# WZCI, Serpin-Z1A, Triticum aestivum [Q41593]

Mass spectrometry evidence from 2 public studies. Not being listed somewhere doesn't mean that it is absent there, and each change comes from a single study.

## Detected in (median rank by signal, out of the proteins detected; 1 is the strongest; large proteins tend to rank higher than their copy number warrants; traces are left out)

wheat flour | rank 40 of 1900 (1 study)
sourdough (microbial community with Triticum aestivum) | rank 78 of 2500 (1 study)
sourdough bread (microbial community with Triticum aestivum) | rank 69 of 1800 (1 study)
yeast bread (Triticum aestivum with Saccharomyces cerevisiae) | rank 110 of 1400 (1 study)

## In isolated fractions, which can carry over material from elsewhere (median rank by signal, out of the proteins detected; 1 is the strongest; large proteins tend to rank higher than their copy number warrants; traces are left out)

grain flour, albumin/globulin extract | rank 71 of 430 (1 study)